# Proteins co-purifying with inducible TELS1-V5-GFP in mouse embryonic stem cells

Mouse embryonic stem cells carrying a doxycycline-inducible TELS1 construct tagged with V5 and GFP were either induced for 24 hours or left untreated. The tagged protein was captured from nuclease-treated extracts on GFP-binding beads. Anything that also binds the beads without induction marks background rather than partners. The study examines TELS1, a telomere-linked factor, to find the proteins it associates with.

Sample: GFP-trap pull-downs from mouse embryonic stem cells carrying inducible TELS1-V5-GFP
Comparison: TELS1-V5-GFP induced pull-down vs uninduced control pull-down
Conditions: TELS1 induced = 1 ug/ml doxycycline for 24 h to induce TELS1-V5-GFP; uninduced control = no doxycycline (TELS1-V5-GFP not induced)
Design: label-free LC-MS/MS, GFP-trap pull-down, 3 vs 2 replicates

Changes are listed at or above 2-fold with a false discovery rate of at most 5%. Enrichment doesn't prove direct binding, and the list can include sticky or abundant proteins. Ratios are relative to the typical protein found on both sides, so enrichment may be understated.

Of 522 proteins compared, 38 were enriched.

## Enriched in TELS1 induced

| gene name | protein id | factor |
| --- | --- | --- |
| Zscan20 | B2KFW1 | 1100× |
| Znf24 | Q91VN1 | 1000× |
| Zscan21 | Q07231 | 260× |
| Adnp | Q9Z103 | 200× |
| Las1l | A2BE28 | 27× |
| Chd4 | Q6PDQ2 | 20× |
| Rangap1 | P46061 | 16× |
| Mcm10 | Q0VBD2 | 14× |
| Ranbp2 | Q9ERU9 | 13× |
| Zmym5 | Q3U2E2 | 9.3× |
| Hdac1/Hdac2 | O09106 | 9.1× |
| Pelp1 | Q9DBD5 | 8.9× |
| Wdr18 | Q4VBE8 | 8.8× |
| Myh10 | Q61879 | 8.6× |
| Senp3 | Q9EP97 | 8.5× |
| Myh9 | Q8VDD5 | 8.3× |
| Rps23 | P62267 | 5.6× |
| Actb | P60710 | 4.5× |
| Rpl35a | O55142 | 4.1× |
| Cbx3 | P23198 | 3.1× |
| Rps4x | P62702 | 3× |
| Hspa8 | P63017 | 2× |

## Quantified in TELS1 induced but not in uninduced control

| gene name | protein id | replicates detected |
| --- | --- | --- |
| Znf263 | Q8CF60 | 3/3 |
| Znf496 | Q5SXI5 | 3/3 |
| Zkscan8 | Q8BSL0 | 3/3 |
| Zscan25 | B2RX31 | 3/3 |
| Zfp397 | Q7TNK4 | 3/3 |
| Zscan12 | Q9Z1D7 | 3/3 |
| Zkscan1 | Q8BGS3 | 3/3 |
| Rpl5 | P47962 | 3/3 |
| Zscan10 | Q3URR7 | 3/3 |
| Mki67 | E9PVX6 | 3/3 |
| Zmym4 | A2A791 | 3/3 |
| Kpna2 | P52293 | 3/3 |
| Hic2 | Q9JLZ6 | 3/3 |
| Zmym3 | Q9JLM4 | 3/3 |
| Trrap | Q80YV3 | 3/3 |
| Bnc2 | Q8BMQ3 | 3/3 |

Zscan20 leads the list, as expected if it is the tagged bait. Many other SCAN-domain zinc finger proteins follow it (Znf24, Zscan21, Zscan10, Zkscan1 and others); SCAN domains are known to pair with one another. Adnp, Chd4 and Cbx3 are components of the ChAHP chromatin-remodelling complex, and Hdac1/Hdac2 join Chd4 in the NuRD complex, while myosins, actin and ribosomal proteins often stick non-specifically to affinity beads.